# PEX6 – Peroxisomal biogenesis factor 6 in Chlorocebus sabaeus [A0A0D9RGI1]

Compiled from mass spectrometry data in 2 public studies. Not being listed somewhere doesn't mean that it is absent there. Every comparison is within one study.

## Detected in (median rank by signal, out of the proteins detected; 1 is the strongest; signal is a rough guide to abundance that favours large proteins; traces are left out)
• COS-7 cells: no. 2300 of 7900 (1 study)
• Vero E6 cells (Chlorocebus sabaeus with Severe acute respiratory syndrome coronavirus 2): no. 3500 of 6100 (1 study)
• Vero E6 cells: no. 3600 of 6100 (1 study)